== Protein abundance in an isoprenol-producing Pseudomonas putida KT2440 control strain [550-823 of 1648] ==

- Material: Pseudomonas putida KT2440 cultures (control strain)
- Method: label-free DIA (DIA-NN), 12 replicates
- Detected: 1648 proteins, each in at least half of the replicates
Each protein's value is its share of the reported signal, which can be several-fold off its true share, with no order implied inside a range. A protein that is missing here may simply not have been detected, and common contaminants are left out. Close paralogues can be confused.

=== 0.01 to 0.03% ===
{"symbol": "aapP", "name": ""}
{"symbol": "acdA", "name": ""}
{"symbol": "algC", "name": "Phosphomannomutase/phosphoglucomutase"}
{"symbol": "algP", "name": "Transcriptional regulatory protein AlgP"}
{"symbol": "algQ", "name": "Transcriptional regulatory protein AlgQ"}
{"symbol": "amgK", "name": "N-acetylmuramate/N-acetylglucosamine kinase"}
{"symbol": "anr", "name": ""}
{"symbol": "apt", "name": "Adenine phosphoribosyltransferase"}
{"symbol": "argA", "name": "Amino-acid acetyltransferase"}
{"symbol": "aroE", "name": "Shikimate dehydrogenase (NADP(+))"}
{"symbol": "aruG", "name": ""}
{"symbol": "betA", "name": "Oxygen-dependent choline dehydrogenase"}
{"symbol": "bfr-I", "name": "Bacterioferritin"}
{"symbol": "bioD", "name": "ATP-dependent dethiobiotin synthetase BioD"}
{"symbol": "bkdB", "name": "Dihydrolipoamide acetyltransferase component of pyruvate dehydrogenase complex"}
{"symbol": "cafA", "name": ""}
{"symbol": "cheB1", "name": "Protein-glutamate methylesterase/protein-glutamine glutaminase of group 1 operon"}
{"symbol": "cheY", "name": "Response regulator for chemotactic signal transduction"}
{"symbol": "cheZ", "name": "Protein phosphatase CheZ"}
{"symbol": "cmpX", "name": "Small-conductance mechanosensitive channel"}
{"symbol": "coaBC", "name": ""}
{"symbol": "cobW", "name": "Protein CobW"}
{"symbol": "codA", "name": "Cytosine deaminase / isoguanine deaminase"}
{"symbol": "corC", "name": "Magnesium and cobalt efflux protein CorC"}
{"symbol": "cspA-I", "name": "Major cold shock protein"}
{"symbol": "cstA", "name": ""}
{"symbol": "cysE", "name": "serine O-acetyltransferase"}
{"symbol": "cysG", "name": "Siroheme synthase"}
{"symbol": "darP", "name": "Dual-action ribosomal maturation protein DarP"}
{"symbol": "dcd", "name": "dCTP deaminase"}
{"symbol": "dedD", "name": "Cell division protein"}
{"symbol": "def1", "name": "Peptide deformylase 1"}
{"symbol": "dppA-III", "name": "Dipeptide ABC transporter-periplasmic binding protein"}
{"symbol": "dppA-IV", "name": "Periplasmic dipeptide transport protein"}
{"symbol": "dsbA", "name": "Thiol:disulfide interchange protein"}
{"symbol": "dut", "name": "Deoxyuridine 5'-triphosphate nucleotidohydrolase"}
{"symbol": "elbB", "name": "Glyoxalase"}
{"symbol": "fabF", "name": "3-oxoacyl-[acyl-carrier-protein] synthase 2"}
{"symbol": "fadA", "name": "3-ketoacyl-CoA thiolase"}
{"symbol": "fadD", "name": ""}
{"symbol": "fleN", "name": ""}
{"symbol": "fliY", "name": "Periplasmic cystine-binding protein"}
{"symbol": "fmt", "name": "Methionyl-tRNA formyltransferase"}
{"symbol": "folP", "name": "Dihydropteroate synthase"}
{"symbol": "fruK", "name": "Phosphofructokinase"}
{"symbol": "fruR", "name": ""}
{"symbol": "gcd", "name": "Quinoprotein glucose dehydrogenase"}
{"symbol": "ghrB", "name": "2-ketoaldonate reductase / hydroxypyruvate/glyoxylate reductase"}
{"symbol": "glmS", "name": "Glutamine--fructose-6-phosphate aminotransferase [isomerizing]"}
{"symbol": "glnE", "name": "Bifunctional glutamine synthetase adenylyltransferase/adenylyl-removing enzyme"}
{"symbol": "gloA", "name": "Lactoylglutathione lyase"}
{"symbol": "glpE", "name": "Thiosulfate sulfurtransferase GlpE"}
{"symbol": "glpK", "name": "Glycerol kinase"}
{"symbol": "gltK", "name": "Glutamate/aspartate import permease protein GltK"}
{"symbol": "gltR-II", "name": "DNA-binding response regulator"}
{"symbol": "gor", "name": "Glutathione reductase"}
{"symbol": "gpsA", "name": "Glycerol-3-phosphate dehydrogenase [NAD(P)+]"}
{"symbol": "gshB", "name": "Glutathione synthetase"}
{"symbol": "had", "name": "(S)-2-haloacid dehalogenase"}
{"symbol": "hemE", "name": "Uroporphyrinogen decarboxylase"}
{"symbol": "hemF", "name": "Oxygen-dependent coproporphyrinogen-III oxidase"}
{"symbol": "hisB", "name": "Imidazoleglycerol-phosphate dehydratase"}
{"symbol": "hisH", "name": "Imidazole glycerol phosphate synthase subunit HisH"}
{"symbol": "hpd", "name": "4-hydroxyphenylpyruvate dioxygenase"}
{"symbol": "hrpA", "name": "RNA helicase"}
{"symbol": "hsdM", "name": "site-specific DNA-methyltransferase (adenine-specific)"}
{"symbol": "ihfA", "name": "Integration host factor subunit alpha"}
{"symbol": "ilvA-II", "name": "L-threonine dehydratase"}
{"symbol": "iscU", "name": "Iron-sulfur cluster assembly scaffold protein IscU"}
{"symbol": "ispH", "name": "4-hydroxy-3-methylbut-2-enyl diphosphate reductase"}
{"symbol": "kauB", "name": "4-guanidinobutyraldehyde dehydrogenase"}
{"symbol": "kdsA1", "name": "2-dehydro-3-deoxyphosphooctonate aldolase 1"}
{"symbol": "kdsB", "name": "3-deoxy-manno-octulosonate cytidylyltransferase"}
{"symbol": "kdsD", "name": "Arabinose 5-phosphate isomerase"}
{"symbol": "ligA", "name": "DNA ligase"}
{"symbol": "lipA", "name": "Lipoyl synthase"}
{"symbol": "lnt", "name": "Apolipoprotein N-acyltransferase"}
{"symbol": "lolA", "name": "Outer-membrane lipoprotein carrier protein"}
{"symbol": "lpxA", "name": "Acyl-[acyl-carrier-protein]--UDP-N-acetylglucosamine O-acyltransferase"}
{"symbol": "mcpG", "name": "Methyl-accepting chemotaxis protein McpG"}
{"symbol": "metQ", "name": "Methionine ABC transporter, periplasmic binding protein"}
{"symbol": "metY", "name": ""}
{"symbol": "mfd", "name": "Transcription-repair-coupling factor"}
{"symbol": "minE", "name": "Cell division topological specificity factor"}
{"symbol": "mnmA", "name": "tRNA-specific 2-thiouridylase MnmA"}
{"symbol": "moaB-I", "name": "Molybdenum cofactor biosynthesis protein B"}
{"symbol": "mpl", "name": "UDP-N-acetylmuramate--L-alanyl-gamma-D-glutamyl-meso-2,6-diaminoheptandioate ligase"}
{"symbol": "mrp", "name": "Iron-sulfur cluster carrier protein"}
{"symbol": "msrA", "name": "Peptide methionine sulfoxide reductase MsrA"}
{"symbol": "mucB", "name": "Sigma factor AlgU regulatory protein MucB"}
{"symbol": "murC", "name": "UDP-N-acetylmuramate--L-alanine ligase"}
{"symbol": "murE", "name": "UDP-N-acetylmuramoyl-L-alanyl-D-glutamate--2,6-diaminopimelate ligase"}
{"symbol": "murF", "name": "UDP-N-acetylmuramoyl-tripeptide--D-alanyl-D-alanine ligase"}
{"symbol": "nadC", "name": "Probable nicotinate-nucleotide pyrophosphorylase [carboxylating]"}
{"symbol": "nagZ", "name": "Beta-hexosaminidase"}
{"symbol": "nspC", "name": "Carboxynorspermidine/carboxyspermidine decarboxylase"}
{"symbol": "nudF", "name": "ADP-ribose pyrophosphatase"}
{"symbol": "nuoH", "name": "NADH-quinone oxidoreductase subunit H"}
{"symbol": "nusB", "name": "Transcription antitermination protein NusB"}
{"symbol": "ohr", "name": "Organic hydroperoxide resistance protein"}
{"symbol": "omlA", "name": ""}
{"symbol": "oxyR", "name": "Oxidative and nitrosative stress transcriptional dual regulator"}
{"symbol": "parB", "name": "Probable chromosome-partitioning protein ParB"}
{"symbol": "parC", "name": "DNA topoisomerase 4 subunit A"}
{"symbol": "parE", "name": "DNA topoisomerase 4 subunit B"}
{"symbol": "pcnB", "name": "Poly(A) polymerase I"}
{"symbol": "pdxJ", "name": "Pyridoxine 5'-phosphate synthase"}
{"symbol": "phnA", "name": ""}
{"symbol": "phoQ", "name": "histidine kinase"}
{"symbol": "pip", "name": "Proline iminopeptidase"}
{"symbol": "ppkB", "name": "ADP/GDP-polyphosphate phosphotransferase"}
{"symbol": "ppnP", "name": "Pyrimidine/purine nucleoside phosphorylase"}
{"symbol": "ppx", "name": "Exopolyphosphatase"}
{"symbol": "PP_0017", "name": "Transcriptional regulator"}
{"symbol": "PP_0088", "name": "Luciferase-like monooxygenase"}
{"symbol": "PP_0116", "name": "Lipoprotein"}
{"symbol": "PP_0235", "name": "Peroxidase"}
{"symbol": "PP_0287", "name": "AsmA domain-containing protein"}
{"symbol": "PP_0354", "name": "CBS domain protein"}
{"symbol": "PP_0370", "name": "3-methylmercaptopropionyl-CoA dehydrogenase"}
{"symbol": "PP_0375", "name": "Prolyl oligopeptidase family protein"}
{"symbol": "PP_0550", "name": "NAD(P)-binding domain-containing protein"}
{"symbol": "PP_0584", "name": "Methyl-accepting chemotaxis transducer"}
{"symbol": "PP_0591", "name": "Adenine deaminase"}
{"symbol": "PP_0596", "name": "Omega-amino acid--pyruvate aminotransferase"}
{"symbol": "PP_0640", "name": "ATPase AAA-type core domain-containing protein"}
{"symbol": "PP_0658", "name": "Homocysteine S-methyltransferase family protein"}
{"symbol": "PP_0693", "name": "Chromosome partitioning protein ParA"}
{"symbol": "PP_0725", "name": "Conserved hypothetical TPR repeat protein"}
{"symbol": "PP_0750", "name": "Aminopeptidase"}
{"symbol": "PP_0766", "name": "DUF1329 domain-containing protein"}
{"symbol": "PP_0768", "name": "Response regulator/TPR domain protein"}
{"symbol": "PP_0855", "name": "Ancillary SecYEG translocon subunit"}
{"symbol": "PP_0870", "name": "Glycine betaine/carnitine/choline ABC transporter, periplasmic binding protein"}
{"symbol": "PP_0909", "name": "Imelysin-like domain-containing protein"}
{"symbol": "PP_0925", "name": "Acyl-CoA dehydrogenase"}
{"symbol": "PP_0949", "name": "Nucleotide-binding protein PP_0949"}
{"symbol": "PP_1056", "name": "Iron-chelator utilization protein"}
{"symbol": "PP_1060", "name": "Glutamate synthase, large subunit"}
{"symbol": "PP_1111", "name": "Synthetase"}
{"symbol": "PP_1134", "name": "FAD-dependent protein C-terminal domain-containing protein"}
{"symbol": "PP_1190", "name": "DUF1456 family protein"}
{"symbol": "PP_1236", "name": "Glycine cleavage system transcriptional repressor"}
{"symbol": "PP_1322", "name": "Lipoprotein"}
{"symbol": "PP_1347", "name": "Glutathione S-transferase family protein"}
{"symbol": "PP_1392", "name": "NAD-binding protein"}
{"symbol": "PP_1423", "name": "Uncharacterized protein"}
{"symbol": "PP_1476", "name": "YaeQ family protein"}
{"symbol": "PP_1646", "name": "Thioredoxin"}
{"symbol": "PP_1663", "name": "Dehydrogenase"}
{"symbol": "PP_1720", "name": "Alcohol dehydrogenase, zinc-containing"}
{"symbol": "PP_1726", "name": "ABC transporter, periplasmic binding protein"}
{"symbol": "PP_1752", "name": "Polyphosphate kinase-2-related domain-containing protein"}
{"symbol": "PP_1756", "name": "DUF2059 domain-containing protein"}
{"symbol": "PP_1789", "name": "phosphoglycolate phosphatase"}
{"symbol": "PP_1791", "name": "Aldolase/synthase"}
{"symbol": "PP_1845", "name": "Enoyl-CoA hydratase/isomerase family protein"}
{"symbol": "PP_1876", "name": "ATP/GTP-binding protein of the AAA+ family"}
{"symbol": "PP_1908", "name": "Peptidase"}
{"symbol": "PP_1910", "name": "Large ribosomal RNA subunit accumulation protein YceD"}
{"symbol": "PP_1987", "name": "Methlytransferase, UbiE/COQ5 family"}
{"symbol": "PP_2059", "name": "UPF0337 protein PP_2059"}
{"symbol": "PP_2084", "name": "Putative 4-hydroxy-4-methyl-2-oxoglutarate aldolase"}
{"symbol": "PP_2099", "name": "DUF469 domain-containing protein"}
{"symbol": "PP_2105", "name": "DUF883 domain-containing protein"}
{"symbol": "PP_2182", "name": "ProQ/FinO domain-containing protein"}
{"symbol": "PP_2189", "name": "DUF883 domain-containing protein"}
{"symbol": "PP_2238", "name": "Metallopeptidase"}
{"symbol": "PP_2310", "name": "Methyl-accepting chemotaxis transducer"}
{"symbol": "PP_2320", "name": "L,D-TPase catalytic domain-containing protein"}
{"symbol": "PP_2331", "name": "Inactive transglutaminase fused to 7 transmembrane helices"}
{"symbol": "PP_2356", "name": "histidine kinase"}
{"symbol": "PP_2364", "name": "Peptidase M14 domain-containing protein"}
{"symbol": "PP_2370", "name": "DUF934 domain-containing protein"}
{"symbol": "PP_2601", "name": "Transcriptional regulator, IclR family"}
{"symbol": "PP_2648", "name": "Universal stress protein family"}
{"symbol": "PP_2663", "name": "GfdT protein"}
{"symbol": "PP_2685", "name": "Peptidase"}
{"symbol": "PP_2792", "name": "DUF6285 domain-containing protein"}
{"symbol": "PP_2793", "name": "Acyl-CoA dehydrogenase family protein"}
{"symbol": "PP_2827", "name": "Alcohol dehydrogenase, zinc-containing"}
{"symbol": "PP_2932", "name": "Amidase family protein"}
{"symbol": "PP_3019", "name": "Carbon-nitrogen hydrolase family protein"}
{"symbol": "PP_3145", "name": "DUF3313 domain-containing protein"}
{"symbol": "PP_3316", "name": "Chaperone-associated ATPase"}
{"symbol": "PP_3359", "name": "Hydroxycinnamic acid degradation regulator"}
{"symbol": "PP_3383", "name": "Gluconate 2-dehydrogenase flavoprotein subunit"}
{"symbol": "PP_3431", "name": "ThiJ/PfpI family protein"}
{"symbol": "PP_3649", "name": "Transcriptional regulator, GntR family"}
{"symbol": "PP_3742", "name": "Glutathione S-transferase family protein"}
{"symbol": "PP_3904", "name": "Uncharacterized protein"}
{"symbol": "PP_4198", "name": "OmpA family protein"}
{"symbol": "PP_4315", "name": "Enzyme"}
{"symbol": "PP_4379", "name": "Beta-ketoacyl-acyl-carrier-protein synthase I"}
{"symbol": "PP_4448", "name": "Helicase HerA central domain-containing protein"}
{"symbol": "PP_4476", "name": "Topoisomerase II"}
{"symbol": "PP_4552", "name": "MaoC-like domain-containing protein"}
{"symbol": "PP_4554", "name": "Activator of Hsp90 ATPase homologue 1/2-like C-terminal domain-containing protein"}
{"symbol": "PP_4570", "name": "Aspartyl/asparaginy/proline hydroxylase domain-containing protein"}
{"symbol": "PP_4573", "name": "ATPase, AAA family"}
{"symbol": "PP_4642", "name": "Cyclic diguanosine monophosphate-binding protein"}
{"symbol": "PP_4682", "name": "Uncharacterized protein"}
{"symbol": "PP_4720", "name": "RNA binding protein"}
{"symbol": "PP_4770", "name": "DUF2076 domain-containing protein"}
{"symbol": "PP_4776", "name": "AsnC family transcriptional regulator"}
{"symbol": "PP_4870", "name": "Azurin"}
{"symbol": "PP_4881", "name": "Iron ABC transporter, periplasmic iron-binding protein"}
{"symbol": "PP_4911", "name": "ABC-type transport auxiliary lipoprotein component domain-containing protein"}
{"symbol": "PP_4931", "name": "FAD dependent oxidoreductase domain-containing protein"}
{"symbol": "PP_4981", "name": "UPF0312 protein PP_4981"}
{"symbol": "PP_5201", "name": "UPF0149 protein PP_5201"}
{"symbol": "PP_5292", "name": "Catabolite repression control protein"}
{"symbol": "PP_5295", "name": "YicC family protein"}
{"symbol": "PP_5304", "name": "Lipoprotein"}
{"symbol": "PP_5311", "name": "Signal transduction protein"}
{"symbol": "PP_5324", "name": "Response regulator"}
{"symbol": "PP_5365", "name": "Fatty acid methyltransferase"}
{"symbol": "prpF", "name": "Aconitate isomerase"}
{"symbol": "ptxB", "name": "Phosphonate transport system-binding protein"}
{"symbol": "ptxS", "name": "HTH-type transcriptional regulator PtxS"}
{"symbol": "purK", "name": "N5-carboxyaminoimidazole ribonucleotide synthase"}
{"symbol": "pyrF", "name": "Orotidine 5'-phosphate decarboxylase"}
{"symbol": "pyrH", "name": "Uridylate kinase"}
{"symbol": "rbfA", "name": "Ribosome-binding factor A"}
{"symbol": "regA", "name": "Photosynthetic apparatus regulatory protein RegA"}
{"symbol": "rhdA", "name": "Sulfurtransferase"}
{"symbol": "rimO", "name": "Ribosomal protein uS12 methylthiotransferase RimO"}
{"symbol": "rlmB", "name": "23S rRNA (guanosine-2'-O-)-methyltransferase RlmB"}
{"symbol": "rlmI", "name": "Ribosomal RNA large subunit methyltransferase I"}
{"symbol": "rlmL", "name": "Ribosomal RNA large subunit methyltransferase K/L"}
{"symbol": "rmlD", "name": ""}
{"symbol": "rnt", "name": "Ribonuclease T"}
{"symbol": "rpiA", "name": "Ribose-5-phosphate isomerase A"}
{"symbol": "rpoN", "name": "RNA polymerase sigma-54 factor"}
{"symbol": "rpoZ", "name": "DNA-directed RNA polymerase subunit omega"}
{"symbol": "rsmA", "name": "Ribosomal RNA small subunit methyltransferase A"}
{"symbol": "rsmG", "name": "Ribosomal RNA small subunit methyltransferase G"}
{"symbol": "rsmH", "name": "Ribosomal RNA small subunit methyltransferase H"}
{"symbol": "rsmI", "name": "Ribosomal RNA small subunit methyltransferase I"}
{"symbol": "sdhD", "name": "Succinate dehydrogenase hydrophobic membrane anchor subunit"}
{"symbol": "secF", "name": "Protein-export membrane protein SecF"}
{"symbol": "sohB", "name": "Inner membrane peptidase"}
{"symbol": "spuC-II", "name": "Polyamine:pyruvate transaminase"}
{"symbol": "spuI", "name": "Glutamylpolyamine synthetase"}
{"symbol": "tal", "name": "Transaldolase"}
{"symbol": "tas", "name": "Protein tas"}
{"symbol": "tgt", "name": "Queuine tRNA-ribosyltransferase"}
{"symbol": "thrB", "name": "Homoserine kinase"}
{"symbol": "tldD", "name": "Protease involved in Microcin B17 maturation and in sensitivity to the DNA gyrase inhibitor LetD"}
{"symbol": "tolQ", "name": "Tol-Pal system protein TolQ"}
{"symbol": "tpiA", "name": "Triosephosphate isomerase"}
{"symbol": "trkA", "name": "Trk system potassium uptake protein TrkA"}
{"symbol": "trmA", "name": "tRNA/tmRNA (uracil-C(5))-methyltransferase"}
{"symbol": "trmB", "name": "tRNA (guanine-N(7)-)-methyltransferase"}
{"symbol": "trpG", "name": ""}
{"symbol": "trx-1", "name": ""}
{"symbol": "tsaD", "name": "tRNA N6-adenosine threonylcarbamoyltransferase"}
{"symbol": "tsaE", "name": "tRNA threonylcarbamoyladenosine biosynthesis protein TsaE"}
{"symbol": "ttgA", "name": "Probable efflux pump periplasmic linker TtgA"}
{"symbol": "ubiD", "name": "3-octaprenyl-4-hydroxybenzoate carboxy-lyase"}
{"symbol": "ugpQ", "name": "Glycerophosphoryl diester phosphodiesterase"}
{"symbol": "ureE", "name": "Urease accessory protein UreE"}
{"symbol": "ureG", "name": "Urease accessory protein UreG"}
{"symbol": "uvrA", "name": "UvrABC system protein A"}
{"symbol": "uvrB", "name": "UvrABC system protein B"}
{"symbol": "vacJ", "name": "VacJ lipoprotein"}
{"symbol": "xdhB", "name": "Xanthine dehydrogenase subunit XdhB"}
{"symbol": "ybeZ", "name": "PhoH-like protein"}
{"symbol": "ycaO", "name": "Cofactor of beta-methylthiolation of ribosomal protein S12"}
{"symbol": "ydfG", "name": "3-hydroxy acid dehydrogenase, NADP-dependent / malonic semialdehyde reductase"}
{"symbol": "yghU", "name": "GSH-dependent disulfide bond oxidoreductase"}
{"symbol": "yhgF", "name": "Transcriptional accessory protein"}
{"symbol": "zapE", "name": "Cell division protein ZapE"}
{"symbol": "zinU", "name": "P-loop guanosine triphosphatase-dependent zinc chaperone"}